**2-Hydroxylauric acid**

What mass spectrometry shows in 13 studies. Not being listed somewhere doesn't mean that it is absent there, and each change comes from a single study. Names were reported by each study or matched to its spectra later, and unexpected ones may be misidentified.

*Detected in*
- blood plasma (Homo sapiens)  6 studies
- blood serum (Mus musculus)  3 studies
- feces (Homo sapiens)  2 studies
- monocytes (Homo sapiens)  1 study
- blood plasma (Mus musculus)  1 study
- blood plasma (Mus musculus with Plasmodium chabaudi)  1 study
- feces (microbial community with Homo sapiens)  1 study

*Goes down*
- STZ plus high-fat diet (STAM) vs control at 10 weeks of age — serum of male C57BL/6 STAM-model mice at 10 weeks of age — 1.8× (n=5)